== Tmem223, Transmembrane protein 223, Rattus norvegicus [D4AC93] ==

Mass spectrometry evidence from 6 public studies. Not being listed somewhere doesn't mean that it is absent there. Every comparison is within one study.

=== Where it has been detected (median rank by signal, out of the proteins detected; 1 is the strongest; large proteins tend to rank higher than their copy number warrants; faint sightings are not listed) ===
* INS-1E cells [rank 3100 of 10000 (1 study)]
* cultured neuronal cells [rank 2800 of 6300 (1 study)]
* kidney tubules [rank 2800 of 5900 (1 study)]
* glomerulus [rank 3000 of 6200 (1 study)]
* kidney [rank 3400 of 7600 (2 studies)]
* heart [rank 4100 of 6700 (1 study)]

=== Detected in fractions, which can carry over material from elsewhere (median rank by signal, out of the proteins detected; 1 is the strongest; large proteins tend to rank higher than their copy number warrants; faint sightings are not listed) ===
* INS-1E cells, membranes [rank 1300 of 9300 (1 study)]

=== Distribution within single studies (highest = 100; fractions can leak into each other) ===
* fractions of INS-1E cells: membranes 100, whole 35, nucleus 20

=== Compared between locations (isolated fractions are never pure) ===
* membrane fraction vs total lysate [Rattus norvegicus INS-1E cells]: 2.3-fold higher (n=3)
* nucleus vs total lysate [Rattus norvegicus INS-1E cells]: 1.8-fold lower (n=3)